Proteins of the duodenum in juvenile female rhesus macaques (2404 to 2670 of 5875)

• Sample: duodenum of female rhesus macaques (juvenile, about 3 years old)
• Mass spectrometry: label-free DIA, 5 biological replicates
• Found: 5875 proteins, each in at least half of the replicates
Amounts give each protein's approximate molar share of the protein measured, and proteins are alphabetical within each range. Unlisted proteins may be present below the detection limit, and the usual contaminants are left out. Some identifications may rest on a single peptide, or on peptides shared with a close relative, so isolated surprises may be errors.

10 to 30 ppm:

| Gene or accession | Description |
| --- | --- |
| A0A0H4LDT8 | Immunglobulin light chain variable region |
| A0A0H4LFN4 | Immunglobulin light chain variable region |
| A0A0H4LVF2 | Immunglobulin light chain variable region |
| A0A1D5Q043 |  |
| A0A1D5Q0S1 |  |
| A0A1D5Q1E8 |  |
| A0A1D5Q3A6 |  |
| A0A1D5Q3J7 |  |
| A0A1D5Q5K3 |  |
| A0A1D5Q761 |  |
| A0A1D5Q8U3 |  |
| A0A1D5QA12 |  |
| A0A1D5QAC7 |  |
| A0A1D5QCZ6 |  |
| A0A1D5QDL5 |  |
| A0A1D5QGA4 |  |
| A0A1D5QL47 |  |
| A0A1D5QNY9 |  |
| A0A1D5QQL7 |  |
| A0A1D5QTM7 |  |
| A0A1D5QV29 |  |
| A0A1D5R044 |  |
| A0A1D5R3E6 |  |
| A0A1D5R4U3 |  |
| A0A1D5R951 |  |
| A0A1D5RAM6 |  |
| A0A1D5RB34 |  |
| A0A1D5RDF7 |  |
| A0A1D5REH6 |  |
| A0A1D5RGR6 |  |
| A0A1D5RGV2 | Ig-like domain-containing protein |
| A0A1D5RHL0 |  |
| A0A1D5RI85 |  |
| A0A1D5RKZ4 |  |
| A0A1D5RL09 |  |
| AADAC | Arylacetamide deacetylase |
| ABAT | 4-aminobutyrate aminotransferase |
| ABCB4 | ATP binding cassette subfamily B member 4 |
| ADPGK | ADP-dependent glucokinase |
| AHCYL2 | Adenosylhomocysteinase like 2 |
| ALDH1A3 | Aldehyde dehydrogenase 1 family member A3 |
| ALDH3A1 | Aldehyde dehydrogenase |
| ALG5 | Dolichyl-phosphate beta-glucosyltransferase |
| ALPI | Alkaline phosphatase |
| APOC1B | Apolipoprotein C-I, basic form |
| APOD | Apolipoprotein D |
| ARL2 | ADP-ribosylation factor-like protein 2 |
| ASS1 | Argininosuccinate synthase |
| ATL2 | Atlastin GTPase 2 |
| BAG2 | BAG family molecular chaperone regulator 2 |
| BCS1L | Mitochondrial chaperone BCS1 |
| BRD4 | Bromodomain containing 4 |
| BTD | Biotinidase |
| BTF3 | Transcription factor BTF3 |
| BTF3L4 | Transcription factor BTF3 |
| C2 | Complement C2 |
| C4BPA | C4b-binding protein alpha chain |
| CAND2 | Cullin-associated NEDD8-dissociated protein 2 isoform 1 |
| CARM1 | Histone-arginine methyltransferase CARM1 |
| CBX5 | Chromobox 5 |
| CCAR1 | Cell division cycle and apoptosis regulator protein 1 |
| CCDC50 | Coiled-coil domain containing 50 |
| CCDC6 | Coiled-coil domain containing 6 |
| CCDC9 | Coiled-coil domain containing 9 |
| CD151 | Tetraspanin |
| CD2AP | CD2 associated protein |
| CD53 | Tetraspanin |
| CD55 | Complement decay-accelerating factor |
| CD63 | Tetraspanin |
| CELF2 | CUGBP Elav-like family member 2 |
| CHD4 | Chromodomain-helicase-DNA-binding protein 4 |
| CHMP4A | Transmembrane 9 superfamily member |
| CLDN7 | Claudin |
| CLPTM1 | CLPTM1 regulator of GABA type A receptor forward trafficking |
| COPS6 | COP9 signalosome complex subunit 6 |
| CORO7 | Coronin |
| CSNK2B | Casein kinase II subunit beta |
| CTSH | Pro-cathepsin H |
| DDX19A | RNA helicase |
| DDX46 | Probable ATP-dependent RNA helicase DDX46 |
| DHODH | Haptoglobin |
| DHRS7 | Dehydrogenase/reductase 7 |
| DPM1 | Dolichol-phosphate mannosyltransferase subunit 1 |
| DPY30 | Protein dpy-30 homolog |
| DRG2 | Developmentally-regulated GTP-binding protein 2 |
| DTNA | Dystrobrevin |
| DUT | Deoxyuridine 5'-triphosphate nucleotidohydrolase |
| EEF1E1 | Eukaryotic translation elongation factor 1 epsilon-1 |
| EFEMP1 | EGF-containing fibulin-like extracellular matrix protein 1 |
| EGK_00555 | ADP-ribosylhydrolase ARH3 |
| EGK_01643 | Bifunctional glutamate/proline--tRNA ligase |
| EGK_01892 | Torsin-1A-interacting protein 1 |
| EGK_02313 | Double-stranded RNA-binding protein Staufen homolog 1 |
| EGK_03985 | Transmembrane protein 43 |
| EGK_05656 | Sulfotransferase |
| EGK_05989 | Dr1-associated corepressor |
| EGK_06290 | RRM domain-containing protein |
| EGK_06487 | Eukaryotic translation initiation factor 4 gamma 2 |
| EGK_07119 | Isobutyryl-CoA dehydrogenase, mitochondrial |
| EGK_07568 | Carbonic anhydrase |
| EGK_07630 | Activating signal cointegrator 1 complex subunit 3 |
| EGK_09567 | Collectin-12 |
| EGK_10076 | Peptidyl-prolyl cis-trans isomerase |
| EGK_10308 | procollagen galactosyltransferase |
| EGK_11564 | Inter-alpha-trypsin inhibitor heavy chain 4 |
| EGK_12089 | Large ribosomal subunit protein eL39 |
| EGK_12173 | Dynein light intermediate chain |
| EGK_13191 | 1-acyl-sn-glycerol-3-phosphate acyltransferase gamma |
| EGK_13950 | ELK domain-containing protein |
| EGK_14438 | Phenylalanine--tRNA ligase, mitochondrial |
| EGK_16447 | Complement component C7 |
| EGK_16488 | Granzyme A |
| EGK_16711 | Aminopeptidase |
| EGK_17178 | Cadherin-related family member 2 |
| EGK_18389 | Acylphosphatase |
| EGK_21210 | SWI/SNF Subunit INI1 DNA binding domain-containing protein |
| EGK_21395 | Ig-like domain-containing protein |
| EGK_21454 | Immunoglobulin V-set domain-containing protein |
| ENPEP | Aminopeptidase |
| EXOC4 | Exocyst complex component Sec8 |
| EXOSC6 | Exosome complex component MTR3 |
| F6R8C7 |  |
| F6T624 |  |
| F6TS77 |  |
| F6VB85 |  |
| F6W1Y8 |  |
| F6W2W2 |  |
| F6X927 |  |
| F6XVV5 |  |
| F6YLF6 |  |
| F6YPE2 |  |
| F6YYX4 |  |
| F6ZD52 |  |
| F6ZWZ7 |  |
| F7B2E3 |  |
| F7H802 |  |
| F7HET5 |  |
| F7HHI6 |  |
| FAM162A | Protein FAM162A |
| FAM234A | Protein FAM234A |
| FN3K | protein-ribulosamine 3-kinase |
| FNDC3B | Fibronectin type III domain-containing protein 3B |
| GALNT2 | Polypeptide N-acetylgalactosaminyltransferase |
| GALNT7 | Polypeptide N-acetylgalactosaminyltransferase |
| GALT | Galactose-1-phosphate uridylyltransferase |
| GART | Trifunctional purine biosynthetic protein adenosine-3 |
| GBA1 | Glucosylceramidase |
| GIT2 | GIT ArfGAP 2 |
| GMPS | GMP synthase [glutamine-hydrolyzing] |
| GOLPH3 | Golgi phosphoprotein 3 |
| GSTT1 | glutathione transferase |
| GTF3C4 | Ral transcription factor IIIC subunit 4 |
| GUK1 | Guanylate kinase |
| HAAO | 3-hydroxyanthranilate 3,4-dioxygenase |
| HDHD2 | Haloacid dehalogenase-like hydrolase domain-containing protein 2 |
| HDHD3 | Haloacid dehalogenase-like hydrolase domain-containing protein 3 |
| HMGCS1 | Hydroxymethylglutaryl-CoA synthase |
| HSPB8 | Heat shock protein beta-8 |
| HUWE1 | E3 ubiquitin-protein ligase HUWE1 |
| ITPK1 | Inositol-tetrakisphosphate 1-kinase |
| IVNS1ABP | Influenza virus NS1A-binding protein |
| KIF13B | Kinesin family member 13B |
| LAMTOR3 | Ragulator complex protein LAMTOR3 |
| LCLAT1 | Lysocardiolipin acyltransferase 1 |
| LOC100430319 | PZP alpha-2-macroglobulin like |
| LOC106992406 | pancreatic elastase II |
| LSM2 | U6 snRNA-associated Sm-like protein LSm2 |
| M6PR | Cation-dependent mannose-6-phosphate receptor |
| Mamu-DRB | MHC class II DRB antigen |
| MAP3K20 | Mitogen-activated protein kinase kinase kinase 20 |
| MAPRE3 | Microtubule-associated protein RP/EB family member 3 |
| ME1 | Malic enzyme |
| MGAT2 | Alpha-1,6-mannosyl-glycoprotein 2-beta-N-acetylglucosaminyltransferase |
| MISP | Mitotic spindle positioning |
| MPC1 | Mitochondrial pyruvate carrier |
| MRC1 | Macrophage mannose receptor 1 |
| MRPL1 | Large ribosomal subunit protein uL1m |
| MRPL19 | Large ribosomal subunit protein bL19m |
| MRPL39 | Large ribosomal subunit protein mL39 |
| MRPS11 | Small ribosomal subunit protein uS11m |
| MRPS18A | Large ribosomal subunit protein mL66 |
| MRPS28 | Mitochondrial ribosomal protein S28 |
| MTA2 | Metastasis associated 1 family member 2 |
| MYCBP | MYC binding protein |
| MYD88 | Myeloid differentiation primary response protein MyD88 |
| MYO18A | Unconventional myosin-XVIIIa |
| NCK2 | Cytoplasmic protein |
| NCKAP1 | Nck-associated protein 1 |
| NCLN | Nicalin |
| NDRG3 | NDRG family member 3 |
| NDUFAF4 | NADH dehydrogenase [ubiquinone] 1 alpha subcomplex assembly factor 4 |
| NECAP1 | Adaptin ear-binding coat-associated protein 1 |
| NIPSNAP3A | Protein NipSnap homolog 3A |
| NUDT12 | NAD-capped RNA hydrolase NUDT12 |
| NUDT4 | diphosphoinositol-polyphosphate diphosphatase |
| OLFM4 | Olfactomedin 4 |
| OPLAH | 5-oxoprolinase |
| OSBP | Oxysterol-binding protein |
| PACSIN3 | Protein kinase C and casein kinase substrate in neurons 3 |
| PCCA | Propionyl-CoA carboxylase alpha chain, mitochondrial |
| PHGDH | D-3-phosphoglycerate dehydrogenase |
| PHYH | Phytanoyl-CoA dioxygenase, peroxisomal |
| PITHD1 | PITH domain-containing protein 1 |
| PLGRKT | Plasminogen receptor with a C-terminal lysine |
| PODXL | Podocalyxin |
| PPIL1 | Peptidyl-prolyl cis-trans isomerase |
| PPM1G | protein-serine/threonine phosphatase |
| PRKAR2B | Protein kinase cAMP-dependent type II regulatory subunit beta |
| PRPS1 | Ribose-phosphate pyrophosphokinase 1 |
| PSME3 | Proteasome activator complex subunit 3 |
| PTCD2 | Pentatricopeptide repeat-containing protein 2, mitochondrial |
| QNG1 | Queuosine 5'-phosphate N-glycosylase/hydrolase |
| RAB37 | small monomeric GTPase |
| RECQL | ATP-dependent DNA helicase |
| RNASE1 | pancreatic ribonuclease |
| RPIA | Ribose-5-phosphate isomerase |
| RPS6KA3 | Ribosomal protein S6 kinase |
| RUFY3 | RUN and FYVE domain containing 3 |
| SAFB2 | Scaffold attachment factor B2 |
| SAT2 | Spermidine/spermine N1-acetyltransferase family member 2 |
| SDR39U1 | Epimerase family protein SDR39U1 |
| SDSL | L-serine deaminase |
| SEC24A | SEC24 homolog A, COPII coat complex component |
| SEC62 | Translocation protein SEC62 |
| SF3B4 | Splicing factor 3B subunit 4 |
| SF3B6 | Splicing factor 3B subunit 6 |
| SKIC8 | Superkiller complex protein 8 |
| SLC27A2 | long-chain-fatty-acid--CoA ligase |
| SLC37A4 | Glucose-6-phosphate translocase isoform 2 |
| SLC39A11 | Zinc transporter ZIP11 |
| SMARCC2 | SWI/SNF complex subunit SMARCC2 isoform b |
| SMC1A | Structural maintenance of chromosomes protein |
| SNRNP40 | U5 small nuclear ribonucleoprotein 40 kDa protein |
| STARD9 | StAR-related lipid transfer protein 9 |
| STX4 | Syntaxin-4 |
| STX8 | Syntaxin-8 |
| SUGT1 | Protein SGT1 homolog |
| SULT1C4 | Sulfotransferase |
| SWAP70 | Switch-associated protein 70 |
| SYNPO2 | Synaptopodin-2 isoform b |
| TBC1D13 | TBC1 domain family member 13 |
| TFRC | Transferrin receptor protein 1 |
| TGOLN2 | Trans-golgi network protein 2 |
| TIMM44 | Mitochondrial import inner membrane translocase subunit TIM44 |
| TMCO1 | Calcium load-activated calcium channel |
| TMED4 | Transmembrane emp24 domain-containing protein 4 |
| TMEM41A | Transmembrane protein 41A |
| TMEM70 | Transmembrane protein 70 |
| TMX4 | Thioredoxin related transmembrane protein 4 |
| TRAPPC8 | Trafficking protein particle complex subunit 8 |
| TSG101 | Tumor susceptibility 101 |
| TSPAN13 | Tetraspanin-13 |
| TTLL12 | Tubulin--tyrosine ligase-like protein 12 |
| UBA3 | NEDD8-activating enzyme E1 catalytic subunit |
| UBE2D4 | E2 ubiquitin-conjugating enzyme |
| UBE2L6 | E2 ubiquitin-conjugating enzyme |
| UBXN4 | UBX domain-containing protein 4 |
| UFM1 | Ubiquitin-fold modifier 1 |
| USH1C | Harmonin |
| USP6NL | USP6 N-terminal like |
| USP9X | ubiquitinyl hydrolase 1 |
| VNN1 | Pantetheinase |
| WBP11 | WW domain-binding protein 11 |
| XPC | p125 |
| ZMPSTE24 | CAAX prenyl protease |
| ZNF19 | Zinc finger protein 19 |
| ZNF514 | Small ribosomal subunit protein uS5m |